FYTTD1, UAP56-interacting factor, Gallus gallus [Q5ZJ20]

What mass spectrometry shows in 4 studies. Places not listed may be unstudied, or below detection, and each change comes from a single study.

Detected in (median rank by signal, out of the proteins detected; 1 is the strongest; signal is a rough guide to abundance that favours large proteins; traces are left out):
bursa of Fabricius (Gallus gallus with Reticuloendotheliosis virus): no. 2300 of 5600 (1 study)
midbrain: no. 3000 of 5800 (1 study)
DT40 cells: no. 2900 of 5100 (2 studies, 2800 to 3000)